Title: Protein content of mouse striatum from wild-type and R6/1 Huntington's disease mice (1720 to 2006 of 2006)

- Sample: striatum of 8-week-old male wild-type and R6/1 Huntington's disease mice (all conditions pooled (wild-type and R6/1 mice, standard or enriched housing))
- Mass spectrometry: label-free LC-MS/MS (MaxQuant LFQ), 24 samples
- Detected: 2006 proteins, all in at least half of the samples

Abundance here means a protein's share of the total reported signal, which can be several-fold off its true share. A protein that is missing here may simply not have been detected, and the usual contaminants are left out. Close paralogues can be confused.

- Lars1, Leucine--tRNA ligase, cytoplasmic: 17 ppm, found in 22 of 24
- Dip2b, Disco-interacting protein 2 homolog B: 17 ppm, found in 23 of 24
- Ddah2, Putative hydrolase DDAH2: 17 ppm, found in 19 of 24
- Wdr77, Methylosome protein WDR77: 17 ppm, found in 15 of 24
- Prkcsh, Glucosidase 2 subunit beta: 17 ppm, found in 16 of 24
- ATG3, Ubiquitin-like-conjugating enzyme ATG3: 17 ppm, found in 23 of 24
- Mapk8ip3, C-Jun-amino-terminal kinase-interacting protein 3: 17 ppm, found in 23 of 24
- Elmod1, ELMO domain-containing protein 1: 17 ppm, found in 19 of 24
- Tbc1d24, TBC1 domain family member 24: 17 ppm, found in 15 of 24
- Vps4a, Vacuolar protein sorting-associated protein 4A: 17 ppm, found in 16 of 24
- Bola2, BolA-like protein 2: 17 ppm, found in 17 of 24
- Pfdn5, Prefoldin subunit 5: 17 ppm, found in 21 of 24
- Scg5, Neuroendocrine protein 7B2: 17 ppm, found in 18 of 24
- Eml2, Echinoderm microtubule-associated protein-like 2: 17 ppm, found in 18 of 24
- Rbm39, RNA-binding protein 39: 17 ppm, found in 23 of 24
- Usp7, Ubiquitin carboxyl-terminal hydrolase 7: 17 ppm, found in 18 of 24
- Caprin1, Caprin-1: 17 ppm, found in 17 of 24
- Ptpra, Receptor-type tyrosine-protein phosphatase alpha: 17 ppm, found in 21 of 24
- Acsl3, Fatty acid CoA ligase Acsl3: 17 ppm, found in 20 of 24
- Adgrl3, Adhesion G protein-coupled receptor L3: 16 ppm, found in 22 of 24
- Adrm1, Proteasomal ubiquitin receptor ADRM1: 16 ppm, found in 23 of 24
- Ndufaf2, NADH dehydrogenase [ubiquinone] 1 alpha subcomplex assembly factor 2: 16 ppm, found in 16 of 24
- Pdp1, [Pyruvate dehydrogenase [acetyl-transferring]]-phosphatase 1, mitochondrial: 16 ppm, found in 19 of 24
- Cope, Coatomer subunit epsilon: 16 ppm, found in 19 of 24
- Srpk2, SRSF protein kinase 2: 16 ppm, found in 23 of 24
- Apex1, DNA repair nuclease/redox regulator APEX1: 16 ppm, found in 16 of 24
- Mast3, Microtubule-associated serine/threonine-protein kinase 3: 16 ppm, found in 21 of 24
- Tmed10, Transmembrane emp24 domain-containing protein 10: 16 ppm, found in 20 of 24
- Clasp1, CLIP-associating protein 1: 16 ppm, found in 17 of 24
- Isca2, Iron-sulfur cluster assembly 2 homolog, mitochondrial: 16 ppm, found in 16 of 24
- Ap3s1, AP-3 complex subunit sigma-1: 16 ppm, found in 20 of 24
- Dbt, Lipoamide acyltransferase component of branched-chain alpha-keto acid dehydrogenase complex, mitochondrial: 16 ppm, found in 22 of 24
- Hycc2, Hyccin 2: 16 ppm, found in 16 of 24
- Exoc8, Exocyst complex component 8: 16 ppm, found in 19 of 24
- Exoc7, Exocyst complex component 7: 16 ppm
- Cacna2d2, Voltage-dependent calcium channel subunit alpha-2/delta-2: 16 ppm, found in 19 of 24
- Slc9a1, Sodium/hydrogen exchanger 1: 16 ppm, found in 20 of 24
- Ncs1, Neuronal calcium sensor 1: 16 ppm, found in 13 of 24
- Nectin1, Nectin-1: 16 ppm, found in 17 of 24
- Fubp1, Far upstream element-binding protein 1: 16 ppm, found in 21 of 24
- Gcdh, Glutaryl-CoA dehydrogenase, mitochondrial: 16 ppm, found in 20 of 24
- Clint1, Clathrin interactor 1: 16 ppm, found in 22 of 24
- D430041D05Rik, RIKEN cDNA D430041D05 gene: 16 ppm, found in 17 of 24
- Ephx1, Epoxide hydrolase 1: 15 ppm, found in 21 of 24
- Aldh18a1, Delta-1-pyrroline-5-carboxylate synthase: 15 ppm
- Lman2, Vesicular integral-membrane protein VIP36: 15 ppm, found in 17 of 24
- Eftud2, 116 kDa U5 small nuclear ribonucleoprotein component: 15 ppm, found in 21 of 24
- Vcpip1, Deubiquitinating protein VCPIP1: 15 ppm, found in 18 of 24
- Rpl17, Large ribosomal subunit protein uL22: 15 ppm, found in 16 of 24
- Mtor, Serine/threonine-protein kinase mTOR: 15 ppm, found in 21 of 24
- Ciapin1, Anamorsin: 15 ppm, found in 15 of 24
- Emc7, Endoplasmic reticulum membrane protein complex subunit 7: 15 ppm, found in 18 of 24
- Eif4g1, Eukaryotic translation initiation factor 4 gamma 1: 15 ppm, found in 17 of 24
- Rab11fip5, Rab11 family-interacting protein 5: 15 ppm, found in 20 of 24
- Dnm2, Dynamin-2: 15 ppm, found in 13 of 24
- Pef1, Peflin: 15 ppm, found in 22 of 24
- Cyfip1, Cytoplasmic FMR1-interacting protein 1: 15 ppm, found in 16 of 24
- Ttr, Transthyretin: 15 ppm, found in 18 of 24
- Eif3f, Eukaryotic translation initiation factor 3 subunit F: 15 ppm, found in 17 of 24
- Avl9, Late secretory pathway protein AVL9 homolog: 15 ppm, found in 16 of 24
- Dnajb2, DnaJ homolog subfamily B member 2: 15 ppm, found in 20 of 24
- Rpl11, Large ribosomal subunit protein uL5: 15 ppm, found in 12 of 24
- Dazap1, DAZ-associated protein 1: 15 ppm, found in 16 of 24
- Txnrd2, Thioredoxin reductase 2, mitochondrial: 15 ppm, found in 16 of 24
- Ndel1/Nde1, Nuclear distribution protein nudE-like 1: 15 ppm, found in 16 of 24
- Emd, Emerin: 15 ppm, found in 21 of 24
- Rapgef4, Rap guanine nucleotide exchange factor 4: 15 ppm, found in 13 of 24
- Armc6, Armadillo repeat-containing protein 6: 14 ppm, found in 19 of 24
- Chat, Choline O-acetyltransferase: 14 ppm, found in 18 of 24
- Slc10a4, Sodium/bile acid cotransporter 4: 14 ppm, found in 20 of 24
- Dhx15, ATP-dependent RNA helicase DHX15: 14 ppm, found in 20 of 24
- Sdcbp, Syntenin-1: 14 ppm, found in 21 of 24
- Dhrs4, Dehydrogenase/reductase SDR family member 4: 14 ppm
- Ntrk2, BDNF/NT-3 growth factors receptor: 14 ppm, found in 16 of 24
- Pithd1, PITH domain-containing protein 1: 14 ppm, found in 18 of 24
- Tnik, Traf2 and NCK-interacting protein kinase: 14 ppm, found in 17 of 24
- Arhgap32, Rho GTPase-activating protein 32: 14 ppm, found in 20 of 24
- Sipa1l1, Signal-induced proliferation-associated 1-like protein 1: 14 ppm, found in 15 of 24
- Srsf5, Serine/arginine-rich splicing factor 5: 14 ppm, found in 16 of 24
- Ube3a, Ubiquitin-protein ligase E3A: 14 ppm, found in 20 of 24
- Eif3c, Eukaryotic translation initiation factor 3 subunit C: 14 ppm, found in 19 of 24
- Ubr4, E3 ubiquitin-protein ligase UBR4: 14 ppm, found in 18 of 24
- Rimbp2, RIMS-binding protein 2: 14 ppm, found in 16 of 24
- Pfdn2, Prefoldin subunit 2: 14 ppm, found in 15 of 24
- Lin7b, Protein lin-7 homolog B: 14 ppm, found in 13 of 24
- Uba6, Ubiquitin-like modifier-activating enzyme 6: 14 ppm, found in 19 of 24
- Gabra1, Gamma-aminobutyric acid receptor subunit alpha-1: 14 ppm, found in 14 of 24
- Naa15, N-alpha-acetyltransferase 15, NatA auxiliary subunit: 14 ppm, found in 18 of 24
- Stard10, START domain-containing protein 10: 14 ppm, found in 18 of 24
- Srgap3, SLIT-ROBO Rho GTPase-activating protein 3: 14 ppm, found in 21 of 24
- Hcn2, Potassium/sodium hyperpolarization-activated cyclic nucleotide-gated channel 2: 13 ppm, found in 20 of 24
- Abhd16a, Phosphatidylserine lipase ABHD16A: 13 ppm, found in 16 of 24
- Fundc2, FUN14 domain-containing protein 2: 13 ppm, found in 15 of 24
- Gaa, Lysosomal alpha-glucosidase: 13 ppm, found in 15 of 24
- Rap1gap2, Rap1 GTPase-activating protein 2: 13 ppm, found in 18 of 24
- Hddc3, Guanosine-3',5'-bis(diphosphate) 3'-pyrophosphohydrolase MESH1: 13 ppm, found in 14 of 24
- Cpeb2/Cpeb3/Cpeb4, Cytoplasmic polyadenylation element-binding protein 2: 13 ppm, found in 17 of 24
- Ppm1b, Protein phosphatase 1B: 13 ppm, found in 19 of 24
- Dhdh, Trans-1,2-dihydrobenzene-1,2-diol dehydrogenase: 13 ppm, found in 17 of 24
- Hsd17b11, Estradiol 17-beta-dehydrogenase 11: 13 ppm, found in 15 of 24
- Tiprl, TIP41-like protein: 13 ppm, found in 15 of 24
- Tra2a, Transformer-2 protein homolog alpha: 13 ppm, found in 18 of 24
- Gucy1a2, Guanylate cyclase 1, soluble, alpha 2: 13 ppm, found in 17 of 24
- Plcxd3, PI-PLC X domain-containing protein 3: 13 ppm, found in 19 of 24
- C1qb, Complement C1q subcomponent subunit B: 13 ppm, found in 16 of 24
- Abcb7, Iron-sulfur clusters transporter ABCB7, mitochondrial: 13 ppm, found in 19 of 24
- Mlec, Malectin: 13 ppm, found in 16 of 24
- Gstz1, Maleylacetoacetate isomerase: 13 ppm, found in 20 of 24
- Akt3, RAC-gamma serine/threonine-protein kinase: 12 ppm, found in 21 of 24
- Vac14, Protein VAC14 homolog: 12 ppm, found in 18 of 24
- Skt, Sickle tail protein: 12 ppm, found in 19 of 24
- Mtch1, Mitochondrial carrier homolog 1: 12 ppm, found in 20 of 24
- Plgrkt, Plasminogen receptor (KT): 12 ppm, found in 17 of 24
- Sf1, Splicing factor 1: 12 ppm, found in 17 of 24
- Magohb/Magoh, Protein mago nashi homolog 2: 12 ppm, found in 17 of 24
- Copz1, Coatomer subunit zeta-1: 12 ppm, found in 16 of 24
- Rps21, Small ribosomal subunit protein eS21: 12 ppm, found in 12 of 24
- Shroom2, Protein Shroom2: 12 ppm, found in 14 of 24
- Fth1, Ferritin heavy chain: 12 ppm, found in 22 of 24
- Calcoco1, Calcium-binding and coiled-coil domain-containing protein 1: 12 ppm, found in 16 of 24
- Rpl34, Large ribosomal subunit protein eL34: 12 ppm, found in 14 of 24
- Mtmr1, Phosphatidylinositol-3-phosphate phosphatase MTMR1: 12 ppm, found in 19 of 24
- Map7d1, MAP7 domain-containing protein 1: 12 ppm, found in 19 of 24
- Lpgat1, Acyl-CoA:lysophosphatidylglycerol acyltransferase 1: 12 ppm, found in 23 of 24
- Rraga, Ras-related GTP-binding protein A: 12 ppm, found in 12 of 24
- Kpna6, Importin subunit alpha-7: 12 ppm, found in 18 of 24
- Rem2, GTP-binding protein REM 2: 12 ppm, found in 19 of 24
- Actr10, Actin-related protein 10: 11 ppm, found in 16 of 24
- Sdhd, Succinate dehydrogenase [ubiquinone] cytochrome b small subunit, mitochondrial: 11 ppm, found in 14 of 24
- Mccc2, Methylcrotonoyl-CoA carboxylase beta chain, mitochondrial: 11 ppm, found in 15 of 24
- Aip, AH receptor-interacting protein: 11 ppm, found in 15 of 24
- FAM120A, Constitutive coactivator of PPAR-gamma-like protein 1: 11 ppm, found in 17 of 24
- Sarnp, SAP domain-containing ribonucleoprotein: 11 ppm, found in 16 of 24
- Wasl, Actin nucleation-promoting factor WASL: 11 ppm, found in 20 of 24
- Iars1, Isoleucine--tRNA ligase, cytoplasmic: 11 ppm, found in 17 of 24
- Erp44, Endoplasmic reticulum resident protein 44: 11 ppm, found in 15 of 24
- Marcksl1, MARCKS-related protein: 11 ppm, found in 17 of 24
- Gss, Glutathione synthetase: 11 ppm, found in 13 of 24
- Chp1, Calcineurin B homologous protein 1: 11 ppm, found in 20 of 24
- Shisa7, Protein shisa-7: 11 ppm, found in 16 of 24
- Scg2, Secretogranin-2: 11 ppm, found in 17 of 24
- Nptx1, Neuronal pentraxin-1: 11 ppm, found in 17 of 24
- Faim2, Protein lifeguard 2: 11 ppm, found in 15 of 24
- Dhrs1, Dehydrogenase/reductase SDR family member 1: 11 ppm, found in 13 of 24
- Tsfm, Elongation factor Ts, mitochondrial: 11 ppm, found in 15 of 24
- Dgke, Diacylglycerol kinase epsilon: 11 ppm, found in 16 of 24
- Agpat1, 1-acyl-sn-glycerol-3-phosphate acyltransferase alpha: 11 ppm, found in 13 of 24
- Sh3gl3, Endophilin-A3: 11 ppm, found in 16 of 24
- Calb2, Calretinin: 11 ppm, found in 12 of 24
- Ppp1r12a, Protein phosphatase 1 regulatory subunit 12A: 11 ppm, found in 15 of 24
- Gfm1, Elongation factor G, mitochondrial: 11 ppm, found in 20 of 24
- Strip2, Striatin-interacting proteins 2: 11 ppm, found in 14 of 24
- Acsf3, Malonate--CoA ligase ACSF3, mitochondrial: 11 ppm, found in 13 of 24
- Carmil2, Capping protein, Arp2/3 and myosin-I linker protein 2: 11 ppm, found in 17 of 24
- Macrod2, ADP-ribose glycohydrolase MACROD2: 11 ppm, found in 13 of 24
- Coq9, Ubiquinone biosynthesis protein COQ9, mitochondrial: 11 ppm, found in 13 of 24
- Tanc2, Protein TANC2: 11 ppm, found in 21 of 24
- Cdc42bpb, Serine/threonine-protein kinase MRCK beta: 10 ppm, found in 12 of 24
- Rab24, Ras-related protein Rab-24: 10 ppm, found in 17 of 24
- Fam171a2, Protein FAM171A2: 10 ppm, found in 16 of 24
- Akap12, A-kinase anchor protein 12: 10 ppm, found in 18 of 24
- Gorasp2, Golgi reassembly-stacking protein 2: 10 ppm, found in 15 of 24
- Mtarc2, Mitochondrial amidoxime reducing component 2: 10 ppm, found in 14 of 24
- Cacnb1, Voltage-dependent L-type calcium channel subunit beta-1: 10 ppm, found in 15 of 24
- Slc25a25, Mitochondrial adenyl nucleotide antiporter SLC25A25: 10 ppm, found in 16 of 24
- Prodh, Proline dehydrogenase 1, mitochondrial: 10 ppm, found in 17 of 24
- Ttc7b, Tetratricopeptide repeat protein 7B: 10 ppm, found in 18 of 24
- Nrbp1, Nuclear receptor-binding protein: 10 ppm, found in 20 of 24
- Ajm1, Apical junction component 1 homolog: 9.9 ppm, found in 16 of 24
- Rnmt, mRNA cap guanine-N(7) methyltransferase: 9.9 ppm, found in 13 of 24
- Kras, GTPase KRas: 9.9 ppm, found in 14 of 24
- Pdk1, [Pyruvate dehydrogenase (acetyl-transferring)] kinase isozyme 1, mitochondrial: 9.9 ppm, found in 18 of 24
- Vps50, Syndetin: 9.8 ppm, found in 16 of 24
- Fbxo41, F-box only protein 41: 9.8 ppm, found in 14 of 24
- Exoc2, Exocyst complex component 2: 9.8 ppm, found in 18 of 24
- Ubap2l, Ubiquitin-associated protein 2-like: 9.7 ppm, found in 16 of 24
- Arfgef3, Brefeldin A-inhibited guanine nucleotide-exchange protein 3: 9.6 ppm, found in 16 of 24
- USP15, Ubiquitin carboxyl-terminal hydrolase 15: 9.5 ppm, found in 17 of 24
- Tpm4, Tropomyosin alpha-4 chain: 9.5 ppm, found in 16 of 24
- Abhd14b, Putative protein-lysine deacylase ABHD14B: 9.5 ppm, found in 21 of 24
- Kcnj10, ATP-sensitive inward rectifier potassium channel 10: 9.5 ppm, found in 14 of 24
- Rgs14, Regulator of G-protein signaling 14: 9.4 ppm, found in 17 of 24
- Snx4, Sorting nexin-4: 9.4 ppm, found in 16 of 24
- Dst, Dystonin: 9.4 ppm, found in 17 of 24
- Tmx1, Thioredoxin-related transmembrane protein 1: 9.4 ppm, found in 16 of 24
- Rheb, GTP-binding protein Rheb: 9.3 ppm, found in 12 of 24
- Qki, KH domain-containing RNA-binding protein QKI: 9.3 ppm, found in 14 of 24
- Camsap3, Calmodulin-regulated spectrin-associated protein 3: 9.2 ppm, found in 14 of 24
- Cep170b, Centrosomal protein of 170 kDa protein B: 9.1 ppm, found in 15 of 24
- Nadk2, NAD kinase 2, mitochondrial: 9 ppm, found in 12 of 24
- Prkar1b, cAMP-dependent protein kinase type I-beta regulatory subunit: 9 ppm, found in 13 of 24
- Tmx2, Thioredoxin-related transmembrane protein 2: 9 ppm, found in 12 of 24
- Cul2, Cullin-2: 8.9 ppm, found in 17 of 24
- Fyn, Tyrosine-protein kinase Fyn: 8.8 ppm, found in 18 of 24
- Rab12, Ras-related protein Rab-12: 8.8 ppm, found in 16 of 24
- Vcam1, Vascular cell adhesion protein 1: 8.8 ppm, found in 16 of 24
- Aprt, Adenine phosphoribosyltransferase: 8.7 ppm, found in 15 of 24
- Brsk2, Serine/threonine-protein kinase BRSK2: 8.6 ppm, found in 13 of 24
- Slc1a4, Neutral amino acid transporter A: 8.5 ppm, found in 12 of 24
- Asap1, Arf-GAP with SH3 domain, ANK repeat and PH domain-containing protein 1: 8.4 ppm, found in 15 of 24
- Psme2, Proteasome activator complex subunit 2: 8.4 ppm, found in 18 of 24
- Snrpa1, U2 small nuclear ribonucleoprotein A': 8.4 ppm, found in 16 of 24
- Plxna1, Plexin-A1: 8.4 ppm, found in 17 of 24
- Exoc4, Exocyst complex component 4: 8.4 ppm, found in 15 of 24
- Pmpcb, Mitochondrial-processing peptidase subunit beta: 8.4 ppm, found in 14 of 24
- Ryr2, Ryanodine receptor 2: 8.4 ppm, found in 19 of 24
- Stub1, E3 ubiquitin-protein ligase CHIP: 8.3 ppm, found in 15 of 24
- Iba57, Iron-sulfur cluster assembly factor IBA57, mitochondrial: 8.3 ppm, found in 13 of 24
- Carm1, Histone-arginine methyltransferase CARM1: 8.3 ppm, found in 17 of 24
- Ubxn1, UBX domain-containing protein 1: 8.3 ppm, found in 12 of 24
- Rbm3, RNA-binding protein 3: 8.2 ppm, found in 14 of 24
- Akr1e2, 1,5-anhydro-D-fructose reductase: 8.2 ppm, found in 15 of 24
- Abce1, ATP-binding cassette sub-family E member 1: 8.2 ppm, found in 14 of 24
- Plin3, Perilipin-3: 8.2 ppm, found in 15 of 24
- Fabp7, Fatty acid-binding protein, brain: 8.1 ppm, found in 13 of 24
- Ppp2r2d, Serine/threonine-protein phosphatase 2A 55 kDa regulatory subunit B delta isoform: 8 ppm, found in 13 of 24
- Elavl3, ELAV-like protein 3: 7.9 ppm, found in 12 of 24
- Prpsap1, Phosphoribosyl pyrophosphate synthase-associated protein 1: 7.9 ppm, found in 12 of 24
- Uap1l1, UDP-N-acetylhexosamine pyrophosphorylase-like protein 1: 7.8 ppm, found in 16 of 24
- Bub3, Mitotic checkpoint protein BUB3: 7.8 ppm, found in 13 of 24
- Stx16, Syntaxin-16: 7.7 ppm, found in 13 of 24
- Nomo1, BOS complex subunit NOMO1: 7.6 ppm, found in 16 of 24
- Dab2ip, Disabled homolog 2-interacting protein: 7.6 ppm, found in 17 of 24
- Gclm, Glutamate--cysteine ligase regulatory subunit: 7.5 ppm, found in 12 of 24
- Csnk1d/Csnk1e, Casein kinase I isoform delta: 7.5 ppm, found in 15 of 24
- Spag9, C-Jun-amino-terminal kinase-interacting protein 4: 7.4 ppm, found in 18 of 24
- Lmo7, LIM domain only 7: 7.3 ppm, found in 13 of 24
- Isoc1, Isochorismatase domain-containing protein 1: 7.3 ppm, found in 14 of 24
- Actl6b, Actin-like protein 6B: 7.2 ppm, found in 14 of 24
- Cep170, Centrosomal protein of 170 kDa: 7.2 ppm, found in 12 of 24
- Map2k2, Dual specificity mitogen-activated protein kinase kinase 2: 7.2 ppm, found in 14 of 24
- Kyat3, Kynurenine--oxoglutarate transaminase 3: 7.1 ppm, found in 15 of 24
- Gak, Cyclin-G-associated kinase: 7.1 ppm, found in 14 of 24
- Faf2, FAS-associated factor 2: 6.9 ppm, found in 14 of 24
- Sez6, Seizure protein 6: 6.9 ppm, found in 15 of 24
- Mblac2, Acyl-coenzyme A thioesterase MBLAC2: 6.8 ppm, found in 14 of 24
- Btbd17, BTB/POZ domain-containing protein 17: 6.7 ppm, found in 14 of 24
- Dtna, Dystrobrevin alpha: 6.7 ppm, found in 13 of 24
- Vps13a, Intermembrane lipid transfer protein VPS13A: 6.7 ppm, found in 13 of 24
- Slc25a27, Mitochondrial uncoupling protein 4: 6.7 ppm, found in 12 of 24
- Tpbg, Trophoblast glycoprotein: 6.6 ppm, found in 20 of 24
- Bcas3, BCAS3 microtubule associated cell migration factor: 6.6 ppm, found in 12 of 24
- Dagla, Diacylglycerol lipase-alpha: 6.5 ppm, found in 12 of 24
- Ppp6r2, Serine/threonine-protein phosphatase 6 regulatory subunit 2: 6.5 ppm, found in 12 of 24
- Wdr26, WD repeat-containing protein 26: 6.5 ppm, found in 13 of 24
- Sorcs2, VPS10 domain-containing receptor SorCS2: 6.4 ppm, found in 13 of 24
- Trnt1, CCA tRNA nucleotidyltransferase 1, mitochondrial: 6.4 ppm, found in 14 of 24
- Ahsg, Alpha-2-HS-glycoprotein: 6.4 ppm, found in 14 of 24
- Anxa11, Annexin A11: 6.3 ppm, found in 12 of 24
- Hace1, E3 ubiquitin-protein ligase HACE1: 6.3 ppm, found in 20 of 24
- Fam131b, Protein FAM131B: 6.2 ppm, found in 13 of 24
- Pgap1, GPI inositol-deacylase: 6.2 ppm, found in 17 of 24
- DOCK4, Dedicator of cytokinesis protein 4: 6.2 ppm, found in 16 of 24
- Eif4g2, Eukaryotic translation initiation factor 4 gamma 2: 6.2 ppm, found in 15 of 24
- Rab15, Ras-related protein Rab-15: 6 ppm, found in 15 of 24
- Srrm2, Serine/arginine repetitive matrix protein 2: 6 ppm, found in 12 of 24
- Rps6ka5, Ribosomal protein S6 kinase alpha-5: 5.9 ppm, found in 13 of 24
- Tmem126a, Transmembrane protein 126A: 5.8 ppm, found in 13 of 24
- Dock3, Dedicator of cytokinesis protein 3: 5.7 ppm, found in 12 of 24
- Fam114a2, Protein FAM114A2: 5.7 ppm, found in 15 of 24
- Aplp1, Amyloid beta precursor like protein 1: 5.5 ppm, found in 13 of 24
- Ist1, IST1 homolog: 5.5 ppm, found in 12 of 24
- Fnta, Protein farnesyltransferase/geranylgeranyltransferase type-1 subunit alpha: 5.4 ppm, found in 13 of 24
- Psmf1, Proteasome inhibitor PI31 subunit: 5.4 ppm, found in 15 of 24
- Adam10, Disintegrin and metalloproteinase domain-containing protein 10: 5.3 ppm, found in 12 of 24
- Psph, Phosphoserine phosphatase: 5.3 ppm, found in 13 of 24
- Erlin1, Erlin-1: 5.3 ppm, found in 16 of 24
- Nup93, Nuclear pore complex protein Nup93: 5.2 ppm, found in 13 of 24
- Atp9a, Probable phospholipid-transporting ATPase IIA: 5.2 ppm, found in 13 of 24
- Cit, Citron Rho-interacting kinase: 5.1 ppm, found in 13 of 24
- Lrrc8a, Volume-regulated anion channel subunit LRRC8A: 4.9 ppm, found in 12 of 24
- Adck1, AarF domain-containing protein kinase 1: 4.9 ppm, found in 14 of 24
- Gtpbp1, GTP-binding protein 1: 4.9 ppm, found in 13 of 24
- Tmem43, Transmembrane protein 43: 4.9 ppm, found in 12 of 24
- Ttll12, Tubulin--tyrosine ligase-like protein 12: 4.9 ppm, found in 13 of 24
- Vwa8, von Willebrand factor A domain-containing protein 8: 4.8 ppm, found in 13 of 24
- Cat, Catalase: 4.7 ppm, found in 12 of 24
- Smu1, WD40 repeat-containing protein SMU1: 4.5 ppm, found in 14 of 24
- Clip1, CAP-Gly domain-containing linker protein 1: 4.5 ppm, found in 12 of 24
- Mark3, MAP/microtubule affinity-regulating kinase 3: 4.5 ppm, found in 14 of 24
- Enah, Protein enabled homolog: 4.3 ppm, found in 13 of 24
- Selenof, Selenoprotein F: 4 ppm, found in 12 of 24
- Ncoa5, Nuclear receptor coactivator 5: 3.9 ppm, found in 15 of 24
- Pgam5, Serine/threonine-protein phosphatase PGAM5, mitochondrial: 3.3 ppm, found in 12 of 24
- Itgb1, Integrin beta-1: 3.1 ppm, found in 12 of 24
- Vps33a, Vacuolar protein sorting-associated protein 33A: 2.9 ppm, found in 16 of 24
- Eif4g3, Eukaryotic translation initiation factor 4 gamma 3: 2.5 ppm, found in 13 of 24